# Keratinocyte proteome in toxic epidermal necrolysis compared with healthy human skin

Keratinocytes were laser-microdissected from paraffin-embedded skin biopsies of patients with toxic epidermal necrolysis (TEN) and of healthy people, then analysed by label-free mass spectrometry. TEN is the most severe cutaneous adverse drug reaction. It is triggered by common medications, and widespread keratinocyte death causes the epidermis to detach. Interferons act through JAK kinases and the transcription factor STAT1 to induce antiviral and antigen-presentation genes.

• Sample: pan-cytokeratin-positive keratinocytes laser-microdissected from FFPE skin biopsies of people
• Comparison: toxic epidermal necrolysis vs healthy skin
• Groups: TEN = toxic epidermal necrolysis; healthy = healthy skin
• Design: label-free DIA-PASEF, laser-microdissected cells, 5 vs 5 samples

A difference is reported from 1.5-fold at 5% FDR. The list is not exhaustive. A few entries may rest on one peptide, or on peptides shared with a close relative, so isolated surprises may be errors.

Of 3782 proteins compared, 337 were higher and 228 lower in “TEN” than in “healthy”.

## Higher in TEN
gene,fold,consistent_replicates
KRT16,51-fold,5/5
KRT6B,34-fold,5/5
KRT6A,29-fold,5/5
S100A8,26-fold,5/5
S100A9,21-fold,5/5
WARS1,20-fold,5/5
KRT17,17-fold,5/5
LYZ,11-fold,5/5
TYMP,9.6-fold,5/5
STAT1,8.7-fold,5/5
IVL,8.3-fold,5/5
FABP5,8.1-fold,5/5
CLU,8.1-fold,5/5
VTN,7.6-fold,5/5
APOL2,7.3-fold,5/5
GBP1,7.3-fold,5/5
OAS3,7-fold,5/5
LGALS3BP,5.7-fold,5/5
SAMHD1,5.5-fold,5/5
C1QB,5.4-fold,5/5
TAP2,5.4-fold,5/5
KRT78,5.3-fold,5/5
LAP3,5.3-fold,5/5
TAP1,5.2-fold,5/5
IGKV4-1,5-fold,2/2
TAPBP,4.7-fold,5/5
IGLC2/IGLC3,4.7-fold,5/5
DDX60,4.7-fold,5/5
TAGLN,4.6-fold,2/2
SERPING1,4.6-fold,5/5
AKR1B10,4.5-fold,5/5
SERPINF2,4.3-fold,4/4
MCC,4.2-fold,4/4
DSC2,4.2-fold,5/5
RIGI,4-fold,5/5
HLA-DRA,4-fold,5/5
PARP14,4-fold,5/5
HSPB8,3.9-fold,5/5
S100A2,3.9-fold,5/5
IGHM,3.8-fold,5/5
NCCRP1,3.8-fold,5/5
IGKC,3.7-fold,5/5
PML,3.7-fold,5/5
ANKS1B,3.7-fold,2/2
TMEM40,3.7-fold,5/5
IGLV1-47,3.6-fold,4/4
CARHSP1,3.6-fold,5/5
HM13,3.6-fold,5/5
TGM1,3.5-fold,5/5
FLG,3.5-fold,4/5
CFH,3.4-fold,4/4
TTC39B,3.4-fold,3/3
TM7SF2,3.4-fold,3/3
STAT2,3.4-fold,5/5
MARCKSL1,3.4-fold,5/5
PARP9,3.3-fold,5/5
SERPINA3,3.3-fold,5/5
MYO3B,3.3-fold,3/3
IGKV3-20,3.2-fold,5/5
SP110,3.2-fold,4/4
CPM,3.2-fold,4/4
IFI35,3.2-fold,4/4
UBE2L6,3.2-fold,5/5
SERPINB1,3.1-fold,5/5
HLA-C,3.1-fold,5/5
CTSG,3.1-fold,5/5
C3,3.1-fold,5/5
EIF2AK2,3.1-fold,5/5
CD74,3.1-fold,5/5
C4A,3.1-fold,5/5
NAMPT,3.1-fold,5/5
ACTN1,3.1-fold,5/5
RAB11FIP1,3.1-fold,5/5
TJP2,3-fold,5/5
DMKN,3-fold,5/5
CYP4F22,3-fold,5/5
TRIM21,2.9-fold,5/5
PROCR,2.9-fold,5/5
HMGCS1,2.9-fold,4/4
DHRS7,2.8-fold,5/5
CRYGC/CRYGB/CRYGA,2.8-fold,2/2
MNDA,2.8-fold,5/5
ANXA3,2.8-fold,5/5
DTX3L,2.8-fold,4/4
PSME2,2.8-fold,5/5
SP100,2.7-fold,5/5
IGKV1-5,2.7-fold,3/3
POR,2.6-fold,5/5
JUNB,2.6-fold,5/5
TOP1,2.6-fold,5/5
DNAJA1,2.6-fold,5/5
NMES1,2.6-fold,5/5
SBSN,2.6-fold,5/5
IGHG1,2.6-fold,5/5
TNC,2.6-fold,5/5
MAP7D1,2.5-fold,5/5
RALB,2.5-fold,5/5
SDCBP2,2.5-fold,4/5
UAP1,2.5-fold,5/5
ME1,2.5-fold,4/4
EHD4,2.5-fold,5/5
SULT2B1,2.5-fold,5/5
ATP6V1C2,2.5-fold,3/3
BZW1,2.5-fold,5/5
ACOT7,2.4-fold,5/5
PARP12,2.4-fold,4/4
IGKV2-28/IGKV2D-28,2.4-fold,5/5
TUBB6,2.3-fold,5/5
KRT80,2.3-fold,5/5
GBP2,2.3-fold,5/5
RRBP1,2.3-fold,5/5
MYO1E,2.3-fold,5/5
HIP1R,2.3-fold,5/5
PLA2G4E,2.3-fold,4/4
HSPH1,2.2-fold,5/5
EHD1,2.2-fold,5/5
MTARC1,2.2-fold,2/2
TRIM16,2.2-fold,5/5
GRPEL1,2.2-fold,5/5
FN1,2.2-fold,5/5
STAT3,2.2-fold,5/5
CLIC3,2.2-fold,5/5
SERPINB2,2.2-fold,5/5
COTL1,2.2-fold,4/4
SQOR,2.2-fold,5/5
DERL1,2.2-fold,5/5
ALOX5AP,2.2-fold,3/3
DNAJB11,2.1-fold,5/5
HCAR3/HCAR2,2.1-fold,4/4
NMI,2.1-fold,5/5
RNF213,2.1-fold,5/5
DDX21,2.1-fold,5/5
QSOX1,2.1-fold,5/5
LSR,2.1-fold,5/5
PCYT1A,2.1-fold,5/5
HYOU1,2-fold,5/5
SEC24A,2-fold,5/5
LMO7,2-fold,5/5
TCAF2,2-fold,5/5
BICDL2,2-fold,4/4
ASB6,2-fold,2/2
RNF39,2-fold,4/4
MVP,2-fold,5/5
ABHD16A,2-fold,4/4
TPT1,2-fold,5/5
TGM5,2-fold,4/4
IMP3,2-fold,3/3
ATAD1,2-fold,3/3
PSMB10,2-fold,5/5
TUBB2A,2-fold,5/5
ATP6V0A1,2-fold,5/5
TMCO1,2-fold,5/5
ATP13A1,2-fold,5/5
ANKRD22,2-fold,5/5
PSME1,2-fold,5/5
ATP6V0D1,1.9-fold,5/5
RAB18,1.9-fold,5/5
HLA-E,1.9-fold,5/5
FASN,1.9-fold,5/5
RBMS1/RBMS2,1.9-fold,4/4
PSME3,1.9-fold,5/5
ATP2A2,1.9-fold,5/5
RAB27A,1.9-fold,5/5
MPO,1.9-fold,5/5
SLC25A22,1.9-fold,5/5
DDX39A,1.9-fold,5/5
HSP90AB2P,1.9-fold,5/5
EIF1B/EIF1,1.9-fold,5/5
MVD,1.9-fold,4/4
CHN1,1.9-fold,5/5
HSPA5,1.9-fold,5/5
SEC23B,1.9-fold,5/5
TM9SF2,1.9-fold,5/5
VSNL1,1.9-fold,5/5
ACLY,1.9-fold,5/5
ABCF2,1.9-fold,5/5
IFI16,1.9-fold,5/5
POLD1,1.9-fold,5/5
DPM3,1.8-fold,5/5
DSG3,1.8-fold,5/5
TRAFD1,1.8-fold,5/5
DNAJC7,1.8-fold,5/5
CKAP4,1.8-fold,5/5
KRT36,1.8-fold,5/5
PCBP2,1.8-fold,5/5
CSK,1.8-fold,2/2
PALLD,1.8-fold,2/2
CASP1,1.8-fold,5/5
PPP4R1,1.8-fold,5/5
GNG5,1.8-fold,3/3
NLRX1,1.8-fold,5/5
HSP90AB1,1.8-fold,5/5
DUOX1,1.8-fold,5/5
GIPC1,1.8-fold,5/5
CYP51A1,1.8-fold,5/5
ZPR1,1.8-fold,5/5
KRT73,1.8-fold,5/5
EBP,1.8-fold,2/2
SLC27A4,1.8-fold,5/5
SPINT2,1.7-fold,5/5
VAMP8,1.7-fold,5/5
OGFR,1.7-fold,5/5
CALR,1.7-fold,5/5
ALG1,1.7-fold,5/5
GCA,1.7-fold,5/5
EIF4A1,1.7-fold,5/5
MED12,1.7-fold,4/4
LYPD3,1.7-fold,5/5
RAB7A,1.7-fold,5/5
PNP,1.7-fold,5/5
PDIA6,1.7-fold,5/5
NBEAL2,1.7-fold,5/5
LRRC59,1.7-fold,5/5
LBR,1.7-fold,5/5
GRK2,1.7-fold,5/5
RAB38,1.7-fold,5/5
GSDMD,1.7-fold,5/5
NUDCD1,1.7-fold,4/4
TIGAR,1.7-fold,5/5
TRIP12,1.7-fold,5/5
ZC3HAV1,1.7-fold,5/5
HSPA8,1.7-fold,5/5
DDX52,1.6-fold,3/3
FAF2,1.6-fold,5/5
HSD17B4,1.6-fold,4/5
ACAA1,1.6-fold,5/5
PPP4C,1.6-fold,5/5
LRRC41,1.6-fold,4/4
GFPT1,1.6-fold,5/5
ARLN,1.6-fold,5/5
LCLAT1,1.6-fold,2/2
GSTK1,1.6-fold,5/5
NPC1,1.6-fold,5/5
RDH11,1.6-fold,5/5
TMEM33,1.6-fold,5/5
PPIB,1.6-fold,5/5
LARP4B,1.6-fold,5/5
SGPL1,1.6-fold,5/5
SOD2,1.6-fold,5/5
PABPC1,1.6-fold,5/5
TMED2,1.6-fold,5/5
TM9SF3,1.6-fold,4/4
TARS1,1.6-fold,5/5
CANX,1.6-fold,5/5
GART,1.6-fold,5/5
RER1,1.6-fold,5/5
STX12,1.6-fold,5/5
IPO7,1.6-fold,5/5
MYD88,1.6-fold,5/5
ZYX,1.6-fold,5/5
ATP6V1B2,1.6-fold,5/5
DNAJA2,1.6-fold,5/5
MFSD10,1.5-fold,3/3
BAG3,1.5-fold,5/5
RAB1A,1.5-fold,5/5
EMC3,1.5-fold,3/3
CIMIP6,1.5-fold,5/5
RAB5A,1.5-fold,5/5
ARF4,1.5-fold,5/5
RHOG,1.5-fold,5/5
SEC61B,1.5-fold,5/5
HSPA9,1.5-fold,5/5
KRTDAP,1.5-fold,4/4
NOSIP,1.5-fold,5/5
RBCK1,1.5-fold,5/5
COPG1,1.5-fold,5/5
AUP1,1.5-fold,5/5
NOMO3/NOMO1/NOMO2,1.5-fold,5/5
CARM1,1.5-fold,5/5
PGAM5,1.5-fold,5/5
EMC2,1.5-fold,5/5
NCLN,1.5-fold,5/5
ERLIN1,1.5-fold,5/5

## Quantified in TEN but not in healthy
gene,replicates_detected
MX1,5/5
ISG15,5/5
OASL,5/5
MX2,5/5
OAS1,5/5
ISG20,5/5
APOL3,5/5
ASPRV1,4/5
APOBEC3A,5/5
IL36RN,4/5
HERC6,5/5
CXCL10,4/5
CEACAM1,4/5
BST2,5/5
S100P,5/5
C1R,5/5
CMPK2,5/5
PRTN3,5/5
CTSS,4/5
PRG2,4/5
SLC6A14,5/5
IFI44,4/5
IFIH1,4/5
ASAH2,4/5
GLUL,5/5
LGALS9,5/5
KLK6,5/5
SAMD9,5/5
SAA1,4/5
IFI44L,4/5
HAPLN3,4/5
MYO5B,4/5
CD14,5/5
ELANE,5/5
PLSCR1,4/5
LRG1,4/5
F13A1,4/5
LBP,4/5
CRP,4/5
EPSTI1,4/5
VSIG10L,4/5
SDR9C7,4/5
ITPKC,5/5
IGLV2-11/IGLV2-8,4/5
SMTN,4/5
STEAP4,4/5
CYBB,4/5
RANBP10,4/5
TAPBPL,4/5
LARP4,5/5
ELOVL7,4/5
NCF4,4/5
BAZ2A,4/5
PTRH2,4/5
IGKV1-6/IGKV1-12/IGKV1-39/…,4/5
SAMD9L,4/5
MYO1F,4/5
UPP1,4/5
ROBO2,4/5
CXCL9,4/5
CGN,5/5
ACOX3,4/5
TRIM33,4/5
MPZL2,4/5

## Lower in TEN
symbol,fold,consistent_replicates
PDCD4,4.5-fold,4/4
SOD3,4.2-fold,4/4
CRIP1,3.3-fold,5/5
AKR1C1,3.3-fold,5/5
COL7A1,3.1-fold,5/5
SDC4,3.1-fold,4/4
GPC1,3.1-fold,5/5
NFIA,3-fold,4/4
CKB,2.9-fold,5/5
AAMDC,2.9-fold,3/3
DAP,2.8-fold,2/2
NECTIN1,2.8-fold,5/5
NFIB,2.7-fold,3/3
CNTN1,2.7-fold,3/3
ACYP1,2.7-fold,4/4
CD9,2.7-fold,5/5
SHMT1,2.7-fold,4/4
CD109,2.7-fold,4/4
COL4A2,2.6-fold,4/4
H1-10,2.6-fold,5/5
NFIX,2.6-fold,3/3
PHYHIP,2.6-fold,2/2
GLOD4,2.5-fold,5/5
CD207,2.5-fold,3/3
SH3BGRL,2.5-fold,4/4
CRIP2,2.5-fold,5/5
TPPP,2.4-fold,3/3
ARHGEF12,2.4-fold,2/2
AGTPBP1,2.4-fold,2/2
SLC29A1,2.4-fold,2/2
SDC1,2.4-fold,5/5
HMGN2,2.3-fold,5/5
TP63,2.3-fold,4/5
NUCKS1,2.3-fold,5/5
COQ8A,2.3-fold,2/2
ATP1A1,2.3-fold,5/5
NFIC,2.2-fold,4/4
ASS1,2.2-fold,5/5
CXADR,2.2-fold,4/4
CTNNA2,2.2-fold,2/2
SORBS3,2.2-fold,3/3
BDH2,2.2-fold,4/4
PAFAH1B3,2.2-fold,2/2
TANC1,2.2-fold,2/2
COL18A1,2.2-fold,5/5
CIRBP,2.2-fold,5/5
H1-2,2.2-fold,5/5
APOE,2.2-fold,5/5
AHNAK2,2.2-fold,5/5
PTER,2.1-fold,3/3
PIR,2.1-fold,5/5
ATP1B3,2.1-fold,5/5
HAGH,2.1-fold,4/4
DDAH1,2.1-fold,3/3
PTPRF,2.1-fold,2/2
AKR1E2,2.1-fold,3/3
CTNNB1,2.1-fold,5/5
ESPN,2.1-fold,3/3
VEZF1,2-fold,3/3
CD99,2-fold,5/5
PALMD,2-fold,5/5
IMPA2,2-fold,5/5
CPVL,2-fold,5/5
UBXN6,2-fold,3/3
PROM2,2-fold,5/5
MDH1,2-fold,5/5
SMAD1/SMAD5,2-fold,3/3
ABHD14B,2-fold,5/5
CDH1,2-fold,5/5
PTK7,2-fold,3/3
DNASE2,2-fold,3/3
PRPS1L1,2-fold,2/2
GCHFR,1.9-fold,2/2
GATM,1.9-fold,4/4
TPD52,1.9-fold,5/5
FBXL8,1.9-fold,4/4
HPRT1,1.9-fold,4/4
SOD1,1.9-fold,5/5
BROX,1.9-fold,3/3
HMGB1,1.9-fold,5/5
XPC,1.9-fold,3/3
LANCL1,1.9-fold,5/5
ALAD,1.9-fold,5/5
HSPA1A/HSPA1B,1.9-fold,5/5
HP1BP3,1.9-fold,5/5
ISOC1,1.9-fold,5/5
AHNAK,1.9-fold,5/5
SEPTIN10,1.9-fold,5/5
ANXA8,1.9-fold,4/5
H3-7,1.9-fold,5/5
IGSF8,1.9-fold,4/4
DDB1,1.9-fold,5/5
GNG12,1.9-fold,5/5
PSAT1,1.9-fold,5/5
GSS,1.8-fold,5/5
PSIP1,1.8-fold,3/3
MACROH2A2,1.8-fold,4/4
LHPP,1.8-fold,5/5
GPX4,1.8-fold,2/2
THYN1,1.8-fold,2/2
EEF2K,1.8-fold,3/3
AGO1,1.8-fold,5/5
H1-5,1.8-fold,5/5
PTGFRN,1.8-fold,5/5
GNAI1,1.8-fold,5/5
CA12,1.8-fold,3/3
H3-3A,1.8-fold,5/5
PPP3CA,1.8-fold,5/5
VWA5A,1.8-fold,5/5
STAG1,1.8-fold,4/4
SPTAN1,1.8-fold,5/5
SPTBN1,1.8-fold,5/5
PHGDH,1.8-fold,5/5
SIPA1,1.8-fold,4/4
HS1BP3,1.8-fold,5/5
EPHX2,1.8-fold,5/5
MRI1,1.8-fold,4/4
TKFC,1.8-fold,4/4
PURA,1.8-fold,5/5
LASP1,1.8-fold,5/5
PGM1,1.8-fold,5/5
NIF3L1,1.8-fold,2/2
UBTF,1.8-fold,5/5
CASP9,1.8-fold,5/5
H2AC20/H2AC18,1.8-fold,5/5
ACO1,1.8-fold,4/4
ADH5,1.8-fold,4/4
PEBP1,1.8-fold,5/5
EML2,1.8-fold,5/5
NUDCD2,1.8-fold,4/4
TACC2,1.7-fold,5/5
PRDX5,1.7-fold,5/5
GSR,1.7-fold,4/4
HINT1,1.7-fold,5/5
ITGA2,1.7-fold,4/4
H2AC21,1.7-fold,5/5
OAT,1.7-fold,5/5
FAT2,1.7-fold,3/3
DCPS,1.7-fold,5/5
PAK1,1.7-fold,5/5
PYGM,1.7-fold,3/3
APOC3,1.7-fold,5/5
RXRA,1.7-fold,4/4
GGT3P/GGT2P,1.7-fold,3/3
GJA1,1.7-fold,3/3
PAXX,1.7-fold,5/5
TBC1D4,1.7-fold,4/4
LDHB,1.7-fold,5/5
RPEL1/RPE,1.7-fold,5/5
CBX5,1.7-fold,4/4
DDB2,1.7-fold,4/4
H2BC5/H2BC4/H2BC18/…,1.7-fold,5/5
NUMA1,1.7-fold,5/5
GTF2I,1.7-fold,5/5
TMA7,1.7-fold,5/5
SELENOH,1.7-fold,5/5
HMGB2,1.7-fold,5/5
PSMD5,1.7-fold,5/5
PYGB,1.7-fold,5/5
TSN,1.6-fold,5/5
ALDH9A1,1.6-fold,5/5
MAN2C1,1.6-fold,4/4
CLDN1,1.6-fold,5/5
HDHD3,1.6-fold,5/5
RNPEP,1.6-fold,5/5
ANK3,1.6-fold,4/4
DSC3,1.6-fold,5/5
H4C1,1.6-fold,5/5
DPYSL2,1.6-fold,5/5
PAFAH1B2,1.6-fold,4/4
UBLCP1,1.6-fold,4/4
NMRAL1,1.6-fold,3/3
ECH1,1.6-fold,4/5
TAX1BP3,1.6-fold,5/5
WBP2,1.6-fold,4/4
H2AC4/H2AC25,1.6-fold,4/5
ALDH3A2,1.6-fold,5/5
PGLS,1.6-fold,5/5
BANF1,1.6-fold,5/5
ANXA8L1,1.6-fold,5/5
ALDH5A1,1.6-fold,3/3
WDR47,1.6-fold,5/5
TFAP2D,1.6-fold,5/5
CBR1,1.6-fold,5/5
NUDT5,1.6-fold,5/5
TATDN1,1.6-fold,3/3
CD44,1.6-fold,5/5
TIMM8A,1.6-fold,4/4
LMNB1,1.6-fold,5/5
ARMC10,1.6-fold,4/4
FLYWCH2,1.6-fold,4/4
AIDA,1.6-fold,4/4
TMEM43,1.6-fold,5/5
LY9,1.6-fold,5/5
LRRC57,1.6-fold,3/3
PITHD1,1.6-fold,5/5
H2AZ1/H2AZ2,1.6-fold,5/5
AKR7A2,1.6-fold,5/5
PLXNB2,1.6-fold,5/5
MACROD1,1.6-fold,3/3
RPA1,1.5-fold,5/5
LZIC,1.5-fold,3/3
DYNLRB1,1.5-fold,4/5
GLUD1,1.5-fold,5/5
SYNE2,1.5-fold,5/5
NAXD,1.5-fold,4/4
SEPTIN2,1.5-fold,5/5
SMC3,1.5-fold,5/5
NAXE,1.5-fold,5/5
NUDT16,1.5-fold,5/5
COMT,1.5-fold,5/5
CTNND1,1.5-fold,5/5
KLF5,1.5-fold,3/3
VPS25,1.5-fold,4/4
TSC2,1.5-fold,2/2
OPLAH,1.5-fold,5/5
AKR1A1,1.5-fold,5/5
TMPO,1.5-fold,5/5
JPT2,1.5-fold,5/5
HTRA2,1.5-fold,4/4
SLC25A12,1.5-fold,5/5
MAP3K15/MAP3K5,1.5-fold,4/4
GSTA4,1.5-fold,4/4
CPOX,1.5-fold,5/5
SURF6,1.5-fold,4/4
H6PD,1.5-fold,5/5
PRDX2,1.5-fold,5/5
ZNF385A,1.5-fold,3/3

Interferon-stimulated proteins rise strongly: STAT1, STAT2, WARS1, GBP1, APOL2 and TAP1/TAP2, with MX1, MX2, ISG15 and CXCL10 detected only in TEN. So do wound-associated keratins (KRT16, KRT6A/B, KRT17) and the alarmins S100A8 and S100A9. Vitronectin and serum amyloid A are also higher, probably reflecting plasma exudate into the damaged epidermis. The Langerhans cell marker CD207 is lower.